Title: Canis lupus LMNB1 – Lamin B1

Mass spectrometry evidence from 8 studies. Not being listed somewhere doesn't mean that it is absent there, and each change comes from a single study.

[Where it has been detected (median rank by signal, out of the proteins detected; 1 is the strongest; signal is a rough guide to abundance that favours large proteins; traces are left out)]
SI-6 cells (Canis lupus familiaris with Influenza A virus)	no. 160 of 1300 (1 study)
MDCK cells (Canis lupus familiaris with Influenza A virus)	no. 170 of 1300 (1 study)
mammary tumor	no. 210 of 2000 (1 study)
endothelial colony-forming cells	no. 530 of 7200 (1 study)

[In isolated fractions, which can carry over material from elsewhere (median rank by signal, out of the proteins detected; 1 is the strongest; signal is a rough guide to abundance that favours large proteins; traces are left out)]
MDCK cells, extracellular vesicles	no. 79 of 780 (1 study)
jejunum, mucus	no. 470 of 3500 (1 study)
adipose-derived mesenchymal stem cells, culture medium	no. 230 of 770 (1 study)
duodenum, mucus	no. 490 of 3300 (1 study)
ileum, mucus	no. 500 of 3100 (1 study)
distal colon, mucus	no. 560 of 3600 (1 study)
dog uterine stromal cells, extracellular vesicles	no. 610 of 2200 (1 study)
proximal colon, mucus	no. 770 of 3200 (1 study)
cecum, mucus	no. 740 of 2700 (1 study)

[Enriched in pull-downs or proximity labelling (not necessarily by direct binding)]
claudin 10b pull-down vs GFP alone [anti-GFP pull-downs from MDCK-C7 cells expressing tagged human claudins or GFP]: 4.2× (n=4)
claudin 15 pull-down vs GFP alone [anti-GFP pull-downs from MDCK-C7 cells expressing tagged human claudins or GFP]: 2.2× (n=4)